Glycine cleavage system H protein, mitochondrial (GCSH) in Homo sapiens (entries 1 to 296 of 593)

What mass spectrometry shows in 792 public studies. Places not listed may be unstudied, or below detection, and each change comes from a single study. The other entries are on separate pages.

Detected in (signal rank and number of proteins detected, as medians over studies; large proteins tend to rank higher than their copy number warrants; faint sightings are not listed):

* BeWo b30 cells; rank 240 of 4000 (1 study)
* AMO-1 cells; rank 410 of 5300 (1 study)
* myocardium; rank 450 of 6000 (1 study)
* LGG275 astrocytoma cells; rank 470 of 5300 (1 study)
* SK-BR-3 cells; rank 450 of 4500 (2 studies)
* right ventricle myocardium; rank 350 of 2600 (1 study)
* motor cortex; rank 390 of 3000 (1 study)
* left ventricle myocardium; rank 380 of 2700 (3 studies, 230 to 880)
* KYSE-270 cells; rank 690 of 8300 (1 study)
* BEAS-2B cells; rank 400 of 2500 (3 studies, 360 to 1900)
* BE(2)-C cells; rank 590 of 5400 (2 studies, 420 to 750)
* HD-MB03 cells; rank 600 of 4300 (2 studies, 510 to 690)
* HK-2 cells; rank 670 of 4600 (2 studies, 180 to 1200)
* H1944 cells; rank 520 of 2700 (1 study)
* SK-N-BE(2)-C cells; rank 700 of 4700 (1 study)
* thyroid; rank 460 of 2000 (2 studies, 330 to 600)
* T47D cells; rank 620 of 3600 (3 studies, 420 to 650)
* SK-MEL-239 cells; rank 710 of 4700 (1 study)
* SU.86.86 cells; rank 930 of 7900 (1 study)
* CuFi-5 cells; rank 650 of 3700 (1 study)
* pluripotent stem cells; rank 800 of 5600 (1 study)
* HCC1937 cells; rank 710 of 4100 (1 study)
* H1975 cells; rank 630 of 3000 (1 study)
* IGROV1 cells; rank 870 of 5200 (1 study)
* left ventricle; rank 880 of 5000 (5 studies, 510 to 1200)
* Huh7 xenograft tumor (Homo sapiens with Mus musculus); rank 840 of 4400 (1 study)
* medulla oblongata; rank 700 of 2900 (1 study)
* teratoma; rank 760 of 3400 (1 study)
* soleus muscle; rank 990 of 5800 (1 study)
* ovary; rank 790 of 3600 (2 studies, 680 to 900)
* KURAMOCHI cells; rank 940 of 5100 (1 study)
* iPSC-derived neural stem cells; rank 510 of 1500 (1 study)
* OCI-AML2 cells; rank 690 of 2700 (1 study)
* hepatocyte spheroids; rank 770 of 3400 (2 studies, 590 to 940)
* right atrial appendage; rank 850 of 3900 (1 study)
* HGEK-16 gingival keratinocytes (Homo sapiens with Aggregatibacter aphrophilus with Aggregatibacter actinomycetemcomitans); rank 800 of 3300 (1 study)
* HGEK-16 gingival keratinocytes (Homo sapiens with Aggregatibacter aphrophilus); rank 820 of 3300 (1 study)
* A2780 cells; rank 1100 of 6100 (4 studies, 520 to 2100)
* HepaRG cells; rank 670 of 2200 (2 studies, 640 to 700)
* LN-18 cells; rank 680 of 2300 (1 study)
* dorsolateral prefrontal cortex; rank 770 of 2800 (1 study)
* H460 cells; rank 1000 of 4800 (2 studies, 940 to 1100)
* NCI-H292 cells; rank 1100 of 6000 (1 study)
* liver; rank 1000 of 4800 (16 studies, middle half 660 to 1300)
* jejunal enteroids; rank 1200 of 6700 (1 study)
* differentiated neurons; rank 850 of 3200 (1 study)
* skin organoid epidermis; rank 1300 of 7100 (1 study)
* temporal lobe; rank 920 of 3800 (1 study)
* induced hepatocytes; rank 1100 of 5900 (1 study)
* trophoblast stem cells; rank 1100 of 5200 (2 studies, 1000 to 1100)
* HGEK-16 gingival keratinocytes; rank 840 of 3100 (1 study)
* iPSC-derived neural stem cells (Homo sapiens with Dengue virus); rank 590 of 1500 (1 study)
* occipital cortex; rank 940 of 3800 (1 study)
* retinal pigment epithelium; rank 1300 of 7100 (1 study)
* HepAD38 cells; rank 1000 of 4400 (1 study)
* Merkel cell carcinoma xenograft tumor (Homo sapiens with Mus musculus); rank 1600 of 11000 (1 study)
* HEK293T cells; rank 1200 of 5600 (26 studies, middle half 900 to 1900)
* LNCaP cells; rank 1100 of 4700 (6 studies, 480 to 2700)
* pancreatic cancer cell lines; rank 930 of 3500 (1 study)
* ES-2 cells; rank 1100 of 4800 (1 study)
* hepatocytes; rank 960 of 3500 (7 studies, 550 to 1200)
* skeletal muscle fibers; rank 770 of 2300 (2 studies, 360 to 1200)
* kidney organoids; rank 960 of 3500 (1 study)
* high-grade glioma; rank 1100 of 4600 (1 study)
* Huh7 cells; rank 1400 of 7300 (10 studies, middle half 740 to 1800)
* heart; rank 920 of 3100 (4 studies, 200 to 2300)
* Calu-3 cells; rank 1500 of 7400 (2 studies, 1000 to 1900)
* prostate cancer cells; rank 1500 of 8400 (2 studies, 1200 to 1800)
* OVSAHO cells; rank 1200 of 5000 (1 study)
* QBI-293 cells; rank 1400 of 7000 (1 study)
* anterior lens capsule; rank 1300 of 5500 (1 study)
* primary hepatocytes; rank 1200 of 4900 (3 studies, 180 to 1900)
* SK-OV-3 cells; rank 710 of 1700 (3 studies, 630 to 1500)
* Huh7 cells (Homo sapiens with Severe acute respiratory syndrome coronavirus 2); rank 1300 of 5900 (2 studies, 1200 to 1500)
* double-positive cells; rank 1300 of 5800 (1 study)
* SW620 cells; rank 1200 of 5000 (4 studies, 990 to 3000)
* parietal cortex; rank 1100 of 3700 (1 study)
* MIA PaCa-2 cells; rank 1400 of 6100 (9 studies, middle half 1200 to 2600)
* NCI-H2030 cells; rank 1400 of 6200 (1 study)
* iPSC-derived neurons; rank 1500 of 6600 (3 studies, 580 to 4800)
* T-REx-293 cells; rank 1500 of 7100 (2 studies, 730 to 2300)
* occipital artery; rank 1200 of 4200 (1 study)
* H441 cells; rank 1600 of 7600 (3 studies, 1200 to 2000)
* interventricular septum; rank 1400 of 5400 (1 study)
* amniotic fluid cells; rank 960 of 2700 (1 study)
* Huh-7 Lunet cells; rank 960 of 2700 (1 study)
* MCF-7 cells; rank 1300 of 4700 (23 studies, middle half 840 to 1800)
* neurons; rank 1400 of 5800 (1 study)
* HSC-6 cells; rank 1100 of 3200 (1 study)
* HGEK-16 gingival keratinocytes (Homo sapiens with Aggregatibacter actinomycetemcomitans); rank 1100 of 3300 (1 study)
* iPSC-derived neural stem cells (Homo sapiens with Zika virus); rank 740 of 1500 (1 study)
* CaOV3 cells; rank 1400 of 5000 (1 study)
* kidney tubulointerstitium; rank 1600 of 6800 (1 study)
* frontal lobe; rank 1100 of 3000 (1 study)
* hippocampus; rank 1300 of 4100 (3 studies, 680 to 1900)
* articular chondrocytes; rank 1700 of 7200 (1 study)
* endometrium; rank 1300 of 4000 (1 study)
* HAP1 cells; rank 1700 of 7000 (11 studies, middle half 1300 to 2500)
* HepG2 cells; rank 1600 of 5800 (17 studies, middle half 950 to 2700)
* SF188 cells; rank 1100 of 2800 (1 study)
* K562 cells; rank 1600 of 6100 (20 studies, middle half 1100 to 2400)
* coronary artery endothelial cells; rank 1100 of 3100 (3 studies, 840 to 2100)
* Calu-3 cells (Homo sapiens with Severe acute respiratory syndrome coronavirus 2); rank 1800 of 7400 (4 studies, 1400 to 4300)
* HMy2.C1R cells; rank 1800 of 7700 (1 study)
* prostate tumor xenograft; rank 810 of 1500 (1 study)
* subcutaneous adipose tissue; rank 840 of 1600 (1 study)
* neural progenitor cells; rank 1800 of 7300 (3 studies, 1100 to 2000)
* visceral adipose tissue; rank 830 of 1600 (1 study)
* lymph node; rank 950 of 2000 (1 study)
* iPSC-derived cardiomyocytes; rank 2000 of 8500 (2 studies, 730 to 3200)
* MCF10A cells; rank 1700 of 6300 (7 studies, 1400 to 4700)
* pancreatic stellate cells; rank 680 of 1000 (1 study)
* NCI-H1975 cells; rank 1900 of 7900 (1 study)
* HT-29 cells; rank 2000 of 8300 (4 studies, 1600 to 3200)
* liver spheroids; rank 1300 of 3700 (2 studies, 970 to 1700)
* Expi293F cells; rank 1300 of 3400 (1 study)
* JHOC-5 cells; rank 1800 of 6900 (2 studies, 1400 to 2300)
* A375R cells; rank 1700 of 5600 (1 study)
* BT-20 cells; rank 1700 of 6000 (2 studies, 170 to 3300)
* sperm; rank 1400 of 4000 (5 studies, 320 to 2800)
* BLM cells; rank 2000 of 7700 (1 study)
* naive pluripotent stem cells; rank 1500 of 4300 (1 study)
* HCT116 cells; rank 1700 of 5300 (27 studies, middle half 1100 to 2400)
* Caki-1 cells; rank 1100 of 2300 (2 studies, 730 to 1500)
* hepatocyte-like cells; rank 1300 of 3300 (1 study)
* HEK293 cells; rank 1900 of 6900 (33 studies, middle half 1400 to 3500)
* MDA-MB-415 cells; rank 1500 of 4000 (1 study)
* jejunal enterocytes; rank 1800 of 6200 (1 study)
* induced pluripotent stem cells; rank 2000 of 7300 (13 studies, middle half 1300 to 2500)
* melanoma cells; rank 2000 of 7400 (1 study)
* heart left ventricle; rank 1300 of 3100 (5 studies, 520 to 2100)
* MO3.13 cells; rank 1200 of 2600 (2 studies, 570 to 1800)
* skeletal muscle; rank 1100 of 2400 (9 studies, middle half 1000 to 1300)
* fibroblasts; rank 1800 of 6200 (2 studies, 1700 to 2000)
* HPAC cells; rank 1500 of 4100 (2 studies, 1300 to 1800)
* NIH:OVCAR-3 cells; rank 1700 of 4900 (1 study)
* SK-MEL-2 cells; rank 1900 of 6600 (1 study)
* PEO1 cells; rank 1900 of 6300 (1 study)
* C3A cells; rank 1400 of 3400 (1 study)
* OMM2.5 cells; rank 1400 of 3400 (1 study)
* urothelial tumor cells; rank 1500 of 3700 (1 study)
* OCI-Ly1 cells; rank 2200 of 7900 (1 study)
* SCC-25 cells; rank 1400 of 3300 (1 study)
* cerebral cortex; rank 1900 of 6200 (2 studies, 1400 to 2400)
* neuroepithelial stem cells; rank 1400 of 3200 (1 study)
* LUHMES cells; rank 1700 of 4700 (2 studies, 1600 to 1800)
* frontal cortex; rank 1800 of 5100 (2 studies, 1600 to 1900)
* PANC-1 and stellate cell co-culture; rank 1200 of 2200 (1 study)
* H9 embryonic stem cells; rank 1700 of 4600 (1 study)
* choroid plexus organoids; rank 2000 of 6300 (1 study)
* AGS cells; rank 1800 of 5300 (3 studies, 1700 to 3100)
* HUVEC-CS cells; rank 1900 of 5900 (1 study)
* A431 cells; rank 2200 of 7900 (3 studies, 1300 to 3000)
* N/TERT-1 keratinocytes; rank 2100 of 6900 (1 study)
* RPMI-8226 cells; rank 2000 of 6200 (2 studies, 1200 to 2700)
* ACHN cells; rank 1500 of 3400 (1 study)
* intracellular in epithelial cells (Pseudomonas aeruginosa with Homo sapiens); rank 1600 of 4200 (1 study)
* alveolar type 2 epithelial cells; rank 1300 of 2600 (1 study)
* adrenal gland; rank 1500 of 3600 (1 study)
* cerebral organoids; rank 2000 of 6100 (5 studies, 1000 to 4000)
* VL-17A cells; rank 2000 of 6100 (1 study)
* hippocampal graft (Homo sapiens with Mus musculus); rank 2200 of 7600 (1 study)
* THP-1 cells; rank 2000 of 5900 (7 studies, 860 to 3300)
* granulosa cells; rank 1500 of 3400 (3 studies, 1500 to 1900)
* CFPAC-1 cells; rank 1200 of 2100 (1 study)
* 293T cells (Homo sapiens with Severe acute respiratory syndrome coronavirus 2); rank 2200 of 7600 (1 study)
* HEK293T cells (Homo sapiens with Severe acute respiratory syndrome coronavirus 2); rank 1900 of 5200 (1 study)
* induced neurons; rank 2100 of 6700 (4 studies, 1200 to 5100)
* cholangiocytes; rank 2300 of 7500 (1 study)
* iPSC-derived macrophages; rank 2100 of 6400 (2 studies, 1900 to 2300)
* HFFF-TERT fibroblasts (Homo sapiens with human cytomegalovirus); rank 2000 of 5800 (1 study)
* U-87 MG cells; rank 2400 of 7900 (2 studies, 2000 to 2700)
* liver endothelial cells; rank 2500 of 8400 (1 study)
* glioblastoma primary cells; rank 1500 of 3200 (1 study)
* OV231 cells; rank 2300 of 7200 (1 study)
* sensorimotor cortex; rank 1500 of 3200 (1 study)
* jejunal mucosa; rank 2200 of 6400 (1 study)
* kidney; rank 1500 of 3100 (8 studies, middle half 980 to 2500)
* right atrium; rank 1900 of 5200 (2 studies, 1500 to 2400)
* acute myeloid leukemia cells; rank 1800 of 4300 (1 study)
* Panc-1 cells; rank 2200 of 6600 (5 studies, 1100 to 5000)
* endothelial colony forming cells; rank 2500 of 8300 (1 study)
* PSN1 cells; rank 2600 of 8900 (1 study)
* H4 neuroglioma cells; rank 1600 of 3500 (1 study)
* A549 cells; rank 2200 of 6300 (22 studies, middle half 1400 to 3200)
* iPSC-derived dopaminergic neurons; rank 2500 of 8800 (1 study)
* brain endothelial cells; rank 2500 of 8500 (1 study)
* AsPC-1 cells; rank 2200 of 6700 (1 study)
* iPSC-derived retinal pigment epithelium; rank 2400 of 7600 (1 study)
* 293T cells; rank 2000 of 5400 (2 studies, 1800 to 2200)
* differentiated neural progenitor cells; rank 2100 of 5900 (1 study)
* TT cells; rank 2500 of 8100 (1 study)
* amygdala; rank 1100 of 1700 (1 study)
* SW1990 cells; rank 2300 of 7000 (1 study)
* retina; rank 1800 of 4100 (2 studies, 1400 to 2200)
* KMS-34 cells; rank 1900 of 4700 (1 study)
* iPSC-derived midbrain dopaminergic neurons; rank 2300 of 6800 (2 studies, 720 to 3900)
* LPS141 cells; rank 2300 of 6600 (1 study)
* SK-MEL-147 cells; rank 2500 of 8000 (1 study)
* Huh7 cells (Homo sapiens with MERS coronavirus); rank 2300 of 6900 (1 study)
* myospheres; rank 1400 of 2500 (1 study)
* medulloblastoma; rank 2400 of 7200 (1 study)
* MDA-MB-436 cells; rank 1100 of 1600 (1 study)
* left atrium; rank 2100 of 5300 (1 study)
* skin fibroblasts; rank 2100 of 5700 (3 studies, 2000 to 3100)
* C1R cells; rank 1300 of 2200 (1 study)
* prostate; rank 1400 of 2500 (2 studies, 1300 to 1600)
* U2OS cells; rank 1900 of 4700 (17 studies, middle half 1300 to 2500)
* SUIT-2 cells; rank 1300 of 2100 (1 study)
* keratinocytes; rank 2000 of 4600 (2 studies, 1400 to 2500)
* blood outgrowth endothelial cells; rank 2600 of 8300 (1 study)
* SW480 and SW620 cells; rank 1800 of 3700 (1 study)
* MD55A3 cells; rank 2500 of 7700 (1 study)
* HaCaT cells; rank 2400 of 6600 (5 studies, 780 to 4500)
* kidney cortex; rank 2000 of 4600 (2 studies, 1100 to 2900)
* A375 cells; rank 2200 of 5800 (11 studies, middle half 1300 to 2900)
* placental villi (Homo sapiens with Zika virus); rank 1700 of 3200 (1 study)
* lung endothelial cells; rank 2700 of 8500 (1 study)
* iPSC-derived astrocytes; rank 2300 of 6100 (2 studies, 1200 to 3400)
* Caco-2 cells; rank 2100 of 5200 (5 studies, 1500 to 2700)
* SU-DIPGXIII cells; rank 1500 of 2600 (1 study)
* mammary epithelial and breast cancer cell lines; rank 1900 of 4300 (1 study)
* olfactory bulb; rank 1600 of 2700 (1 study)
* WM-266-4 cells; rank 1500 of 2500 (1 study)
* HL-60 cells; rank 2300 of 5700 (3 studies, 2000 to 2900)
* cortical organoids; rank 2100 of 4900 (2 studies, 1500 to 2700)
* paraganglioma; rank 1800 of 3500 (1 study)
* DKFZ-BT40 cells; rank 2200 of 5600 (1 study)
* SNU-387 cells; rank 2400 of 6300 (2 studies, 950 to 3800)
* lymphoma cell lines; rank 2900 of 9100 (1 study)
* astrocytes; rank 2100 of 4800 (2 studies, 1000 to 3100)
* temporal artery; rank 2000 of 4200 (1 study)
* craniopharyngioma; rank 2200 of 5300 (1 study)
* 1411H cells; rank 1400 of 2100 (1 study)
* OVCAR-3 cells; rank 2100 of 4700 (2 studies, 830 to 3400)
* NCI-H1650 cells; rank 1800 of 3300 (1 study)
* pancreas; rank 1800 of 3300 (2 studies, 160 to 3400)
* placental villi; rank 1700 of 3200 (1 study)
* Flp-In 293 cells; rank 2700 of 7700 (1 study)
* Patu-T cells; rank 1600 of 2800 (1 study)
* 2102Ep cells; rank 1700 of 3200 (1 study)
* A431/CCKBR cells; rank 1800 of 3500 (1 study)
* HaCaT cells (Homo sapiens with Human alphaherpesvirus 1); rank 2500 of 6600 (1 study)
* DLD-1 cells; rank 2000 of 4200 (6 studies, 960 to 4600)
* diffuse intrinsic pontine glioma cells; rank 1600 of 2600 (1 study)
* Kasumi-1 cells; rank 2100 of 4500 (3 studies, 2000 to 3600)
* white matter; rank 2600 of 6900 (1 study)
* cardiac organoids; rank 2300 of 5200 (2 studies, 1900 to 2600)
* colorectal tumor; rank 2500 of 6100 (3 studies, 2100 to 3500)
* SK-N-SH cells (Homo sapiens with Severe acute respiratory syndrome coronavirus 2); rank 2100 of 4600 (1 study)
* SW480 cells; rank 2900 of 8200 (4 studies, 1900 to 3800)
* MDA-MB-468 cells; rank 2600 of 6700 (3 studies, 1900 to 2600)
* embryonic stem cells; rank 2700 of 7100 (6 studies, 1100 to 4200)
* brainstem organoids; rank 1700 of 3000 (1 study)
* NALM-6 cells; rank 2900 of 8100 (1 study)
* JSQ-3 cells; rank 1800 of 3300 (1 study)
* Jurkat cells; rank 2600 of 6500 (13 studies, middle half 1800 to 3900)
* glioblastoma stem cells; rank 1900 of 3400 (1 study)
* SH-SY5Y cells; rank 2700 of 7300 (10 studies, middle half 1400 to 4200)
* COR-L24 cells; rank 3000 of 8500 (1 study)
* NCI-H1568 cells; rank 2700 of 7200 (1 study)
* RCC4 cells; rank 2600 of 6300 (1 study)
* iPSC-derived podocytes; rank 1900 of 3400 (1 study)
* LP-1 cells; rank 2900 of 8100 (1 study)
* kidney endothelial cells; rank 3000 of 8500 (1 study)
* middle temporal gyrus; rank 1800 of 3200 (1 study)
* OE33 cells; rank 2400 of 5500 (1 study)
* NB4 cells; rank 2300 of 4900 (2 studies, 1500 to 3100)
* neural stem cell spheroids; rank 1700 of 2600 (1 study)
* neural stem cells; rank 3000 of 8400 (2 studies, 870 to 5100)
* hepatic progenitor cells; rank 1900 of 3400 (1 study)
* A549 cells (Homo sapiens with Severe acute respiratory syndrome coronavirus 2); rank 2200 of 4500 (3 studies, 1800 to 4200)
* CCRF-CEM cells; rank 2000 of 3600 (1 study)
* Ramos cells; rank 2200 of 4500 (3 studies, 1500 to 4400)
* PeTa cells; rank 2000 of 3700 (1 study)
* Caki-2 cells; rank 1900 of 3300 (1 study)
* A549 cells (Homo sapiens with Influenza A virus); rank 2800 of 7300 (2 studies, 1800 to 3900)
* Huh7 cells (Homo sapiens with SARS coronavirus); rank 2700 of 6500 (1 study)
* NCI-H660 cells; rank 3300 of 9500 (1 study)
* anus; rank 1700 of 2600 (1 study)
* LS174T cells; rank 2300 of 4700 (2 studies, 1600 to 3000)
* GP2d cells; rank 2600 of 6200 (1 study)
* PEER cells; rank 2000 of 3400 (1 study)
* Capan-2 cells; rank 1700 of 2400 (3 studies, 1300 to 3300)
* colon organoids; rank 2300 of 4500 (2 studies, 1500 to 3100)
* SK-N-SH cells (Homo sapiens with Japanese encephalitis virus); rank 1900 of 3200 (1 study)
* SK-HEP-1 cells; rank 2000 of 3600 (1 study)
* bone marrow mesenchymal progenitor cells; rank 2000 of 3500 (1 study)
* premotor cortex; rank 2100 of 3700 (1 study)
* SUP-T1 cells; rank 1900 of 3100 (1 study)
* peripheral blood leukocytes; rank 2200 of 4100 (1 study)
* brain; rank 2200 of 4300 (2 studies, 1200 to 3300)
* SK-N-SH cells; rank 2000 of 3300 (1 study)
* SQ20B cells; rank 1900 of 3200 (1 study)
* mobilized peripheral blood CD34+ cells; rank 3100 of 8300 (1 study)
* RH36 cells; rank 2200 of 4300 (1 study)